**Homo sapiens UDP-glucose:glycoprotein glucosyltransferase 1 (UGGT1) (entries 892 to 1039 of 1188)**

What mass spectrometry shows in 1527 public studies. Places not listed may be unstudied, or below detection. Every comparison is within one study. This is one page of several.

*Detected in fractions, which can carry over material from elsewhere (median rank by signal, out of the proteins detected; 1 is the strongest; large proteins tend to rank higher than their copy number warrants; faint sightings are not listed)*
• gastric mucus, mucus — #210 of 970 (1 study)
• adipocytes, culture medium — #270 of 1600 (1 study)
• K562 cells, mitochondria soluble fraction — #320 of 2200 (1 study)
• spinal cord, synaptoneurosomes — #520 of 5500 (1 study)
• fibroblasts, mitochondria — #350 of 2300 (1 study)
• colorectal cancer cell lines, culture medium — #470 of 4100 (1 study)
• Ewing sarcoma xenograft tumors, plasma membrane (Homo sapiens with Mus musculus) — #320 of 1800 (1 study)
• endometrial tumor, extracellular vesicles — #220 of 900 (1 study)
• HCT116 cells, cytoplasm — #410 of 3000 (2 studies, 250 to 570)
• HEK293T cells, gel filtration complex fractions — #300 of 1500 (1 study)
• NBL-S cells, plasma membrane — #530 of 4800 (1 study)
• PC-3 cells, extracellular vesicles — #460 of 3600 (1 study)
• bone marrow, extracellular vesicles — #240 of 950 (1 study)
• glomerulus, cellular fraction — #380 of 2300 (1 study)
• LAPC-4 cells, extracellular vesicles — #600 of 5600 (1 study)
• liver, low-speed pellet — #480 of 3600 (1 study)
• pancreatic cancer cell lines, culture medium — #440 of 2900 (2 studies, 290 to 590)
• AMO-1 cells, cell surface — #380 of 2200 (1 study)
• pancreatic cancer cell lines, nucleus — #430 of 2800 (1 study)
• A549 cells, early endosomes (Homo sapiens with Influenza A virus) — #710 of 7400 (1 study)
• DiFi cells, extracellular nanoparticles — #300 of 1300 (1 study)
• angular gyrus, sarkosyl-insoluble fraction — #720 of 7500 (1 study)
• KM12L4a cells, culture medium — #440 of 2700 (1 study)
• HEK293 cells, culture medium — #300 of 1300 (1 study)
• aortic valve, extracellular vesicles — #250 of 900 (1 study)
• MRC-5 cells, membranes — #450 of 2800 (1 study)
• bronchial epithelial cells, mucus — #540 of 4000 (1 study)
• fetal cortex cerebroids, cellular CHAPS-soluble fraction — #450 of 2700 (1 study)
• NCCIT cells, membranes — #510 of 3400 (1 study)
• H2228 cells, culture medium — #320 of 1300 (1 study)
• HEK293F cells, microsomes — #520 of 3500 (1 study)
• TOM-1 cells, cell surface — #420 of 2300 (1 study)
• K562 cells, lysosomal insoluble fraction — #530 of 3600 (1 study)
• foreskin fibroblasts, cytoplasm — #680 of 5900 (1 study)
• K562 cells, NP-40-soluble fraction — #660 of 5400 (1 study)
• cerebral cortex, microvessels — #710 of 6100 (1 study)
• IMR-5 cells, plasma membrane — #620 of 4500 (1 study)
• MCF-7 cells, extracellular vesicles — #410 of 2000 (2 studies, 240 to 590)
• SH-SY5Y cells, plasma membrane — #630 of 4600 (1 study)
• BV-173 cells, cell surface — #470 of 2500 (1 study)
• blood plasma, extracellular vesicles — #490 of 2700 (2 studies, 440 to 540)
• U2OS cells, mitochondria-enriched membranes — #590 of 3900 (1 study)
• umbilical vein endothelial cells, mitochondria — #510 of 2900 (1 study)
• nasal epithelial cells, mucus — #600 of 4000 (1 study)
• umbilical vein endothelial cells, mitochondria (Homo sapiens with Acinetobacter baumannii) — #480 of 2600 (1 study)
• THP-1 macrophages, lipid droplets — #380 of 1600 (1 study)
• lung cancer cell lines, culture medium — #620 of 4100 (1 study)
• A549 cells, late endosomes (Homo sapiens with Influenza A virus) — #830 of 7200 (1 study)
• cerebral cortex, synaptoneurosomes — #720 of 5400 (1 study)
• HS-5 cells, culture medium — #430 of 1900 (1 study)
• MM.1S cells, cell surface — #530 of 2900 (1 study)
• fibroblasts, mitochondria-enriched membranes — #540 of 3100 (1 study)
• HF-TERT fibroblasts, cell surface (Homo sapiens with human cytomegalovirus) — #410 of 1700 (1 study)
• myoblasts, membranes — #550 of 3000 (1 study)
• PNT2 cells, membranes — #550 of 3000 (1 study)
• IMR-90 cells, soluble fraction — #850 of 7100 (1 study)
• JEG-3 cells, extracellular vesicles — #410 of 1600 (1 study)
• brain microvessels, microvessels — #410 of 1600 (1 study)
• U2OS cells, mitochondrial membranes — #620 of 3600 (1 study)
• myeloma plasma cells, cell surface — #480 of 2000 (1 study)
• RPMI 8226 cells, cell surface — #580 of 2900 (2 studies, 330 to 820)
• NLF cells, plasma membrane — #710 of 4300 (1 study)
• EBV B lymphoblastoid cells, cell surface — #560 of 2700 (1 study)
• MDA-MB-231 cells, extracellular vesicles — #410 of 1400 (2 studies, 240 to 580)
• keratinocytes, culture medium — #440 of 1600 (1 study)
• PLB-985 cells, extracellular vesicles (Homo sapiens with Aspergillus fumigatus) — #430 of 1500 (1 study)
• HEK293 cells, soluble fraction — #720 of 4300 (1 study)
• neuroblastoma xenograft, plasma membrane — #720 of 4300 (1 study)
• SH-SY5Y cells, cell surface — #530 of 2300 (1 study)
• JEG-3 cells, extracellular vesicles (Homo sapiens with Zika virus) — #450 of 1600 (1 study)
• MOLM-13 cells, mitochondria — #520 of 2100 (1 study)
• HEK293T cells, mitochondria — #610 of 2900 (1 study)
• HCT116 cells, culture medium — #560 of 2400 (1 study)
• SK-N-AS cells, plasma membrane — #770 of 4400 (1 study)
• trophectoderm stem cells, extracellular vesicles — #560 of 2300 (1 study)
• angular gyrus, Sarkosyl-soluble fraction — #770 of 4000 (1 study)
• lung adenocarcinoma cell lines, membranes — #570 of 2200 (1 study)
• appendix, lysosome-enriched fraction — #580 of 2100 (1 study)
• K562 cells, mitochondria insoluble fraction — #660 of 2700 (1 study)
• HEK293 cells, mitochondria — #720 of 3100 (6 studies, 250 to 1400)
• blood plasma, depleted of abundant proteins — #600 of 2200 (3 studies, 250 to 1000)
• fibroblasts, cytosol (Homo sapiens with Murine respirovirus) — #1000 of 5900 (1 study)
• LNCaP cells, extracellular vesicles — #810 of 3800 (1 study)
• brain white matter, myelin — #890 of 4600 (1 study)
• MIA PaCa-2 cells, membranes — #640 of 2300 (1 study)
• fibroblasts, cytosol — #1100 of 6100 (1 study)
• NCI-H358 tumoroids, extracellular matrix extract — #700 of 2500 (1 study)
• HEK293T cells, lysosomes — #730 of 2700 (1 study)
• virions (Zaire ebolavirus with Homo sapiens) — #820 of 3300 (1 study)
• BEAS-2B cells, cytoplasm — #890 of 3800 (1 study)
• retina, RIPA buffer extract — #970 of 4600 (1 study)
• HUVEC, culture medium — #840 of 3100 (1 study)
• RS4;11 cells, cell surface — #780 of 2600 (1 study)
• HEK293F cells, cytoplasm — #1200 of 5700 (1 study)
• NGP cells, plasma membrane — #1100 of 5500 (1 study)
• pancreatic ductal adenocarcinoma cells, secretome — #890 of 3100 (1 study)
• induced pluripotent stem cells, mitochondria-enriched membranes — #920 of 3300 (1 study)
• L363 cells, cell surface — #870 of 3000 (1 study)
• 16HBE14o- cells, microvesicles — #990 of 3800 (1 study)
• BLaER1 cells, chromatin — #1100 of 4800 (1 study)
• MDA-MB-231 cells, membranes — #1100 of 4300 (1 study)
• SK-N-BE(2)-C cells, plasma membrane — #1200 of 4900 (1 study)
• white matter, extracellular vesicles — #1000 of 3500 (1 study)
• iPSC-derived cardiac fibroblast matrix, decellularized extracellular matrix — #1600 of 5700 (1 study)

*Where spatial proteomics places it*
• endoplasmic reticulum — Flp-In 293 cells, MRC-5 cells, fibroblasts, HFFF2 cells, U2OS cells, liver, HEK293 cells, SGBS adipocytes, THP-1 cells, iNeurons, CFBE41o- cells, A549 cells

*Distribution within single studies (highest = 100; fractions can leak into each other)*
• hepatocytes 100, Kupffer cells 73, hepatic stellate cells 44, liver sinusoidal endothelial cells 26
• foreskin fibroblasts 100, embryoid bodies 63, induced pluripotent stem cells 42
• HT-29 cells 100, induced pluripotent stem cells 82, RKO cells 52
• foreskin fibroblasts 100, embryoid bodies 71, embryonic stem cells 57
• SUP-B15 cells cell surface 100, BV-173 cells cell surface 58, TOM-1 cells cell surface 51, EBV B lymphoblastoid cells cell surface 27, down to KOPN-8 cells cell surface 3
• HL-60 cells 100, THP-1 cells 73, Kasumi-1 cells 63, MM1 cells 54, down to RS4;11 cells 21
• RPMI-7951 cells 100, SH-4 cells 73, SK-MEL-3 cells 63, A375 cells 62, down to SK-MEL-1 cells 38
• TT cells 100, SU.86.86 cells 77, COR-L24 cells 55, KYSE-270 cells 42
• foreskin fibroblasts 100, embryonic stem cells 52, 2102Ep cells 41
• Caco-2 cells membranes 100, SK-BR-3 cells membranes 76, PNT2 cells membranes 37
• SK-N-AS cells 100, Jurkat cells 86, CAL-33 cells 47, HEK293T cells 39
• RPE1 cells 100, U2OS cells 90, HCT116 cells 65, HEK293T cells 46
• PLC/PRF/5 cells 100, HepG2 cells 87, SNU-387 cells 58, Huh7 cells 55, down to HLE cells 15
• SW1990 cells 100, Panc 10.05 cells 84, AsPC-1 cells 77, HPAC cells 75, down to MIA PaCa-2 cells 47
• NCI-H1437 cells culture medium 100, NCI-H23 cells culture medium 41, NCI-H1975 cells culture medium 37
• astrocytes 100, GIN8 cells 61, GIN28 cells 46, GIN31 cells 42
• NOMO-1 cells 100, MOLM-16 cells 73, K562 cells 43
• MCF10A cells 100, BT-549 cells 42, MDA-MB-231 cells 26
• fractions of HEK293T cells: REEP5-positive ER membrane vesicles 100, microsomes 43, whole 11
• fractions of HEK293T cells: SEC61b-positive ER membrane vesicles 100, microsomes 20, whole 9
• fractions of MDA-MB-231 cells: motile vesicles 100, large extracellular vesicles 87, blebbisomes 45, small extracellular vesicles 10

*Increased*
• 6 Gy irradiation (48 h) vs untreated, in PBRM1 knockout cells, in human 1BR3-hTERT immortalized fibroblasts: 1.4x (n=2)
• term vs second trimester gestation, in extracellular vesicles isolated from human amniotic fluid: 2.2x (n=6)
• ARDS vs healthy control, in sorted CD14++CD16- classical blood monocytes of adults: 3.1x (n=4)
• 50 µM morphine (24 h) vs untreated, in extracellular vesicles released by primary human brain microvascular endothelial cells grown in culture: 2x (n=3)
• cortical organoids (BrainPhys medium) vs undifferentiated iPSCs, in 10-week cortical organoids differentiated from human induced pluripotent stem cells vs human induced pluripotent stem cells (UCLiOO017-A-1 line): 2x (n=3)
• Torin plus ATR inhibitor vs Torin alone, in cultured human cells (FamC set): 1.4x (n=4)
• STM METTL3 inhibitor vs DMSO, in cultured human cells: 1.4x (n=4)
• 3D bioreactor vs 2D plate culture, exomeres, in conditioned medium of human DiFi colorectal cancer cells: 4x (n=3)
• 3D bioreactor vs 2D plate culture, supermeres, in conditioned medium of human DiFi colorectal cancer cells: 4.1x (n=3)
• embryoid bodies vs iPSCs, in embryoid bodies differentiated from human hi12 iPSCs vs human hi12 induced pluripotent stem cells: 1.5x (n=3)
• E326K GCase overexpression vs empty vector, in human Flp-In T-REx HEK293 cells inducibly expressing V5-FLAG-tagged GCase or empty vector: 1.5x (n=2)
• GTPBP8 knockout vs wild type, in mitochondria isolated from human HEK293 cells: 1.7x (n=3)
• ATP5F1B knockout vs wild type, in human HEK293 cells: 1.6x (n=3)
• cysteine-free medium vs complete medium (24 h), in human HEK293T cells: 1.6x (n=4)
• MG132 vs DMSO in cysteine-free medium, in human HEK293T cells: 1.9x (n=4)
• 14 days on 2D polystyrene vs day 0, in CD34-positive hematopoietic stem cells from mobilized peripheral blood of healthy donors, expanded in vitro: 1.7x (n=4)
• 14 days on 3D PDMS scaffolds vs day 0, in CD34-positive hematopoietic stem cells from mobilized peripheral blood of healthy donors, expanded in vitro: 1.7x (n=4)
• day 11 vs day 7 of culture, in human hematopoietic stem cells cultured ex vivo: 2x (n=4)
• day 12 of hepatogenic differentiation vs day 0 undifferentiated, in human induced pluripotent stem cells undergoing hepatogenic differentiation: 1.6x (n=4)
• day 12 of HC3X differentiation vs day 0 undifferentiated, in human induced pluripotent stem cells undergoing hepatogenic differentiation: 1.5x (n=4)
• vaccinia virus infection (18 h) vs mock, in human HFFF-TERT fibroblasts, cell-surface glycoprotein enrichment: 2.8x (n=2)